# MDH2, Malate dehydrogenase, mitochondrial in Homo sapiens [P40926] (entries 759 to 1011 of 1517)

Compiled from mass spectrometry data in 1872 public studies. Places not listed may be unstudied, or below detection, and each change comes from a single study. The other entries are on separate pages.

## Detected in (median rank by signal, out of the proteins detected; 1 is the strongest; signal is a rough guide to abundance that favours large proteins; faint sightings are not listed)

ileal surface epithelium [#97 of 1100 (1 study)]
hTERT RPE-1 cells [#250 of 7100 (3 studies, 210 to 290)]
SW1710 cells [#150 of 2500 (1 study)]
myoblasts [#160 of 2700 (2 studies, 86 to 230)]
skin [#130 of 1800 (17 studies, middle half 100 to 190)]
testis [#190 of 3900 (2 studies, 63 to 320)]
renal proximal tubular epithelial cells [#270 of 7500 (1 study)]
appendix [#140 of 2000 (1 study)]
WM-266-4 cells [#160 of 2500 (1 study)]
brain capillary [#63 of 390 (1 study)]
endometrial organoids [#100 of 1100 (1 study)]
skeletal muscle organoids [#97 of 920 (1 study)]
K029A cells [#260 of 6600 (1 study)]
bone marrow stromal stem cells [#200 of 3700 (1 study)]
RPTEC/TERT1 cells [#190 of 3300 (2 studies, 160 to 210)]
fibroblasts (Homo sapiens with Murine respirovirus) [#280 of 7300 (1 study)]
tubulointerstitium [#120 of 1300 (1 study)]
thyroid [#150 of 1900 (3 studies, 21 to 210)]
spinal cord [#97 of 820 (1 study)]
BEAS-2B cells [#170 of 2500 (3 studies, 56 to 200)]
internal thoracic artery endothelial cells [#190 of 3000 (1 study)]
breast [#160 of 2300 (6 studies, 110 to 240)]
renal proximal tubular epithelial cells (Homo sapiens with BK polyomavirus) [#300 of 7500 (1 study)]
3D intestinal model (Homo sapiens with Entamoeba histolytica) [#120 of 1200 (1 study)]
GSC456 glioblastoma stem cells [#290 of 7000 (1 study)]
lung [#190 of 3100 (11 studies, middle half 110 to 240)]
lymphoblastoid cells [#210 of 3600 (2 studies, 180 to 240)]
hematopoietic stem cells [#200 of 3500 (1 study)]
HFE145 cells [#170 of 2400 (1 study)]
MRC-5 cells [#210 of 3500 (3 studies, 170 to 430)]
ovary [#210 of 3600 (2 studies, 170 to 250)]
HFF-1 cells (Homo sapiens with Monkeypox virus) [#200 of 3000 (1 study)]
breast lobules [#110 of 900 (1 study)]
epidermis [#140 of 1400 (6 studies, 88 to 210)]
OVCAR-8 cells [#280 of 6000 (3 studies, 110 to 560)]
iPSC-derived cardioids [#240 of 4600 (1 study)]
endothelial cells [#190 of 2700 (2 studies, 49 to 330)]
ARPE-19 cells [#300 of 6600 (2 studies, 270 to 330)]
stem cell-derived cerebral organoids [#280 of 5600 (1 study)]
lung alveoli [#150 of 1700 (1 study)]
myoblasts (Homo sapiens with Zika virus) [#220 of 3300 (1 study)]
alveoli [#140 of 1400 (1 study)]
lymph node [#170 of 2000 (1 study)]
gingiva [#140 of 1400 (1 study)]
OSU-CLL cells [#110 of 840 (1 study)]
LN-18 cells [#180 of 2300 (1 study)]
bile duct [#200 of 2800 (2 studies, 85 to 320)]
meningioma [#130 of 1100 (3 studies, 50 to 220)]
dermis [#180 of 2300 (3 studies, 100 to 280)]
amnion [#180 of 2100 (1 study)]
WI-38 cells [#200 of 2500 (1 study)]
bone marrow mesenchymal progenitor cells [#230 of 3500 (1 study)]
olfactory mucosa [#230 of 3300 (1 study)]
B cells [#220 of 2900 (3 studies, 61 to 550)]
gastric tumor tissue immune cells [#160 of 1600 (1 study)]
lung airway cells [#160 of 1500 (1 study)]
aortic valve [#260 of 3800 (1 study)]
SiHa cells [#160 of 1400 (1 study)]
neutrophils [#230 of 2900 (5 studies, 86 to 400)]
chorionic villi [#140 of 1100 (2 studies, 66 to 220)]
HMEC-1 cells [#250 of 3300 (1 study)]
melanoma tumor [#220 of 2700 (1 study)]
vertebra [#330 of 5700 (1 study)]
Patu-T cells [#230 of 2800 (1 study)]
articular chondrocytes [#280 of 4000 (2 studies, 230 to 320)]
maternal-fetal contact region [#150 of 1200 (1 study)]
coronary artery [#130 of 880 (1 study)]
vertebral bone marrow [#120 of 760 (1 study)]
adipose-derived stem cells [#240 of 3100 (1 study)]
blood neutrophils [#260 of 3500 (10 studies, middle half 180 to 310)]
anterior lens capsule [#340 of 5500 (1 study)]
stratum corneum [#200 of 1800 (2 studies, 70 to 320)]
CHME3 cells [#280 of 3800 (1 study)]
C-28/I2 cells [#280 of 3800 (1 study)]
seminal vesicle [#200 of 1800 (1 study)]
visceral adipose tissue [#220 of 2300 (3 studies, 85 to 230)]
embryoid bodies [#400 of 7200 (1 study)]
pancreatic stroma [#210 of 2000 (1 study)]
perirhinal cortex [#330 of 4900 (1 study)]
skin epidermis [#73 of 240 (1 study)]
HFF cells infected with parasites (Toxoplasma gondii with Homo sapiens) [#300 of 4000 (1 study)]
dental pulp [#140 of 870 (1 study)]
cerebellar white matter [#140 of 890 (1 study)]
sural nerve [#150 of 920 (1 study)]
striatum [#140 of 840 (1 study)]
uterosacral ligament [#140 of 870 (1 study)]
blood platelets [#250 of 2600 (4 studies, 150 to 380)]
hair shaft [#100 of 440 (3 studies, 77 to 140)]
subplate [#140 of 830 (1 study)]
white blood cells [#230 of 2100 (2 studies, 130 to 330)]
trigeminal ganglion [#240 of 2300 (1 study)]
fibroblastic foci [#220 of 2000 (2 studies, 190 to 260)]
telencephalic organoids [#390 of 5900 (1 study)]
kidney stone [#100 of 400 (1 study)]
glomerulus [#210 of 1600 (6 studies, 72 to 270)]
RT-112 cells [#270 of 2600 (2 studies, 130 to 400)]
bone marrow reticulocytes [#220 of 1700 (1 study)]
infrarenal aorta [#250 of 2300 (1 study)]
circulating osteoprogenitor cells [#280 of 2900 (1 study)]
mitral valve [#230 of 1900 (2 studies, 220 to 240)]
sputum [#230 of 1800 (3 studies, 200 to 430)]
iris [#280 of 2800 (1 study)]
cerebral arteries [#110 of 430 (1 study)]
outer foreskin [#130 of 600 (1 study)]
abdominal aorta [#130 of 600 (1 study)]
neural retina [#160 of 810 (1 study)]
medial ganglionic eminence [#150 of 760 (1 study)]
intestine [#270 of 2400 (2 studies, 190 to 350)]
inner foreskin [#130 of 580 (1 study)]
glomeruli [#220 of 1600 (3 studies, 120 to 230)]
gingival crevicular fluid (Homo sapiens with microbial community) [#280 of 2500 (1 study)]
pancreatic tumor stroma [#250 of 1900 (1 study)]
tear fluid and conjunctival cells [#190 of 1100 (1 study)]
gingival crevicular fluid [#170 of 880 (1 study)]
C-33 A cells [#220 of 1400 (1 study)]
thrombus [#250 of 1800 (2 studies, 110 to 400)]
SGBS preadipocytes [#310 of 2600 (1 study)]
mammary gland [#190 of 950 (1 study)]
embryo [#210 of 1200 (1 study)]
sonicate fluid [#270 of 1900 (2 studies, 240 to 300)]
peripheral nerve [#130 of 450 (1 study)]
epiretinal membrane [#220 of 1200 (1 study)]
vertebral bone [#120 of 360 (1 study)]
vestibular schwannoma [#150 of 530 (1 study)]
dorsal subventricular zone [#180 of 770 (1 study)]
femoral artery [#400 of 3600 (1 study)]
ocular surface [#260 of 1600 (1 study)]
nasal secretions [#250 of 1400 (1 study)]
urothelial tumor cells [#410 of 3700 (1 study)]
seminal plasma [#190 of 780 (1 study)]
lateral ganglionic eminence [#190 of 770 (1 study)]
medulla-derived Silk-Ovarioids [#160 of 580 (1 study)]
mural thrombus [#290 of 1700 (1 study)]
pelvis [#510 of 5400 (1 study)]
urothelial tumoroids [#430 of 3800 (1 study)]
leukocytes [#210 of 880 (1 study)]
sweat [#210 of 920 (2 studies, 210 to 220)]
mature scar [#260 of 1400 (1 study)]
vagina (microbial community with Homo sapiens) [#160 of 520 (1 study)]
cortex-derived Silk-Ovarioids [#170 of 580 (1 study)]
saliva (microbial community with Homo sapiens) [#240 of 1100 (1 study)]
saliva [#200 of 750 (12 studies, middle half 170 to 240)]
semen [#260 of 1300 (2 studies, 150 to 370)]
gastric tumor stroma [#290 of 1500 (1 study)]
carotid artery [#260 of 1300 (2 studies, 240 to 280)]
HLE-B3 cells [#500 of 4600 (1 study)]
cervix [#160 of 460 (1 study)]
carotid atherosclerotic plaque [#420 of 3000 (2 studies, 330 to 500)]
spleen [#440 of 3200 (1 study)]
meninges [#420 of 2800 (2 studies, 27 to 810)]
uterine fluid [#400 of 2400 (1 study)]
differentiated SH-SY5Y cells [#300 of 1300 (1 study)]
palmar fascia [#110 of 160 (1 study)]
lymph node perfusate [#340 of 1500 (1 study)]
articular cartilage [#220 of 630 (3 studies, 110 to 320)]
buccal epithelial cells [#190 of 440 (1 study)]
SNU-475 cells [#300 of 1000 (1 study)]
cartilage [#240 of 620 (1 study)]
skull [#620 of 4200 (2 studies, 310 to 920)]
upper respiratory tract swabs (Homo sapiens with Severe acute respiratory syndrome coronavirus 2) [#340 of 1200 (1 study)]
dental plaque (microbial community with Homo sapiens) [#500 of 2500 (1 study)]
menstrual blood-derived mesenchymal stem cells [#370 of 1300 (1 study)]
TIG-3 cells [#940 of 6700 (1 study)]
arterial media [#300 of 670 (1 study)]
skin dermal-epidermal junction [#360 of 920 (1 study)]
outer annulus fibrosus [#480 of 1500 (1 study)]
bronchoalveolar lavage fluid [#530 of 1800 (5 studies, 190 to 600)]
intracranial artery [#260 of 420 (1 study)]
wound fluid [#350 of 750 (1 study)]
tear fluid [#680 of 2700 (6 studies, 310 to 1100)]
surgical drain fluid [#550 of 1700 (1 study)]
inner limiting membrane [#350 of 670 (1 study)]
umbilical artery [#310 of 500 (1 study)]
red blood cells [#320 of 520 (2 studies, 310 to 330)]
LM2 cells [#1200 of 7400 (1 study)]
pelvis bone marrow [#1100 of 5500 (1 study)]
nucleus pulposus [#420 of 830 (1 study)]
skull bone marrow [#970 of 4300 (1 study)]
NP/inner annulus fibrosus [#480 of 990 (1 study)]
tumor interstitial fluid [#570 of 1400 (2 studies, 310 to 830)]
Hs68 cells [#520 of 1200 (1 study)]
bile [#700 of 2000 (2 studies, 690 to 710)]
bronchoalveolar lavage fluid (Homo sapiens with Severe acute respiratory syndrome coronavirus 2) [#430 of 720 (1 study)]
drain fluid [#670 of 1500 (1 study)]
lens [#550 of 980 (1 study)]
vertebra bone marrow [#1500 of 5400 (1 study)]
CHP-212 cells [#900 of 1900 (1 study)]
cerebrospinal fluid [#770 of 1200 (6 studies, 570 to 1100)]
blood serum [#820 of 1300 (1 study)]
feces (microbial community with Homo sapiens) [#1500 of 3000 (1 study)]
amniotic fluid cells [#1100 of 1800 (3 studies, 37 to 1200)]
blood [#1300 of 2200 (2 studies, 550 to 2100)]
urine [#1400 of 2200 (3 studies, 580 to 1400)]

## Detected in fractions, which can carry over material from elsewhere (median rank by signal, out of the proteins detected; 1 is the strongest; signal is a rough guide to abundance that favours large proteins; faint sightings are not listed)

MCF-12F cells, mitochondria [#1 of 2100 (1 study)]
T47D cells, mitochondria [#2 of 2100 (1 study)]
K562 cells, mitochondria [#3 of 3100 (1 study)]
K562 cells, mitochondria soluble fraction [#3 of 2200 (1 study)]
HEK293T cells, mitochondria [#5 of 2800 (3 studies, 2 to 7)]
MDA-MB-231 cells, mitochondria [#5 of 2100 (1 study)]
HEK293 cells, mitochondria [#6 of 2900 (7 studies, 3 to 20)]
HAP1 cells, mitochondria [#6 of 2700 (1 study)]
U2OS cells, mitochondrial membranes [#7 of 3600 (1 study)]
angular gyrus, Sarkosyl-soluble fraction [#8 of 4000 (1 study)]
SH-SY5Y cells, mitochondria [#7 of 3000 (1 study)]
HD-MB03 cells, nucleus [#7 of 2200 (1 study)]
fibroblasts, mitochondria [#8 of 2300 (1 study)]
MDA-MB-231 cells, membranes [#13 of 4300 (1 study)]
U2OS cells, mitochondria-enriched membranes [#15 of 3900 (1 study)]
frontal cortex, aggregate-depleted supernatant [#11 of 1500 (1 study)]
K562 cells, NP-40-soluble fraction [#23 of 5400 (1 study)]
MCF-7 cells, culture medium [#8 of 580 (1 study)]
K562 cells, mitochondria insoluble fraction [#18 of 2700 (1 study)]
iPSC-derived cardiac fibroblast matrix, decellularized extracellular matrix [#27 of 5700 (1 study)]
HEK293 cells, soluble fraction [#25 of 4300 (1 study)]
MIA PaCa-2 cells, soluble fraction [#19 of 2000 (1 study)]
umbilical vein endothelial cells, mitochondria (Homo sapiens with Acinetobacter baumannii) [#23 of 2600 (1 study)]
induced pluripotent stem cells, mitochondria-enriched membranes [#27 of 3300 (1 study)]
HEK293F cells, microsomes [#29 of 3500 (1 study)]
substantia nigra, synaptosomes [#16 of 1100 (1 study)]
HEK293F cells, cytoplasm [#40 of 5700 (1 study)]
white matter, extracellular vesicles [#32 of 3500 (1 study)]
fibroblasts, mitochondria-enriched membranes [#30 of 3100 (1 study)]
cerebral cortex, synaptoneurosomes [#40 of 5400 (1 study)]
glioblastoma cells, mitochondria-associated membranes [#48 of 7500 (1 study)]
engineered vascular tissue, soluble extract [#50 of 8100 (1 study)]
umbilical vein endothelial cells, mitochondria [#34 of 2900 (1 study)]
retina, lysis buffer extract [#42 of 4400 (1 study)]
podocytes, integrin adhesion complexes [#11 of 280 (1 study)]
hippocampus, lysis buffer extract [#45 of 4300 (1 study)]
pancreatic ductal adenocarcinoma cells, secretome [#39 of 3100 (1 study)]
HEK293 cells, nucleoplasm [#45 of 3700 (2 studies, 6 to 84)]
apoptotic bodies, extracellular vesicles [#36 of 2200 (1 study)]
C-33 A cells, cytoplasm [#37 of 2300 (1 study)]
kidney organoids, cellular fraction [#50 of 4100 (1 study)]
activated naive B cells, organelles [#17 of 470 (1 study)]
HCC4018 cells, culture medium [#30 of 1500 (1 study)]
skeletal muscle, mitochondria-enriched fraction [#26 of 1100 (1 study)]
THP-1 cells, culture medium [#35 of 2000 (1 study)]
MCF7 cells, membrane and organelle fraction [#34 of 1800 (1 study)]
activated naive B cells, membranes [#14 of 290 (1 study)]
PC-3 cells, membranes [#56 of 4600 (1 study)]
glomerulus, cellular fraction [#42 of 2300 (1 study)]
HEK293T cells, lysosomes [#47 of 2700 (1 study)]
K562 cells, lysosomes [#55 of 3700 (1 study)]
IMR-90 cells, soluble fraction [#78 of 7100 (1 study)]
brain white matter, myelin [#63 of 4600 (1 study)]
LoVo cells, culture medium [#43 of 2100 (1 study)]
substantia nigra, neuromelanin granules [#40 of 1800 (1 study)]
U2OS cells, mitochondria [#44 of 2100 (1 study)]
brain, extracellular matrix [#34 of 1200 (1 study)]
NCCIT cells, membranes [#57 of 3400 (1 study)]
1411H cells, culture medium [#31 of 990 (1 study)]
fibroblasts, organelles [#86 of 6700 (1 study)]